PF3D7_0501000 (Uncharacterized protein), Plasmodium falciparum [Q8I490]

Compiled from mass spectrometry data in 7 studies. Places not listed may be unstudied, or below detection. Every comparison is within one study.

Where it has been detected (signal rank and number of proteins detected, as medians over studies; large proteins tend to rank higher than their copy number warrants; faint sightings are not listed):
• cultured cells [rank 320 of 3500 (3 studies, 66 to 530)]
• asexual blood stage (Plasmodium falciparum with Homo sapiens) [rank 460 of 5900 (1 study)]
• cultured cells (Plasmodium falciparum with Homo sapiens) [rank 340 of 2500 (1 study)]
• gametocytes [rank 1000 of 4300 (1 study)]
• stage V gametocytes [rank 1400 of 2300 (1 study)]

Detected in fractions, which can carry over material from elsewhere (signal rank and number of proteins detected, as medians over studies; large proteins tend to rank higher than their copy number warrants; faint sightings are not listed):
• gametocytes, 35-45% sucrose fraction [rank 480 of 1700 (1 study)]
• gametocytes, 45-60% sucrose fraction [rank 480 of 1700 (1 study)]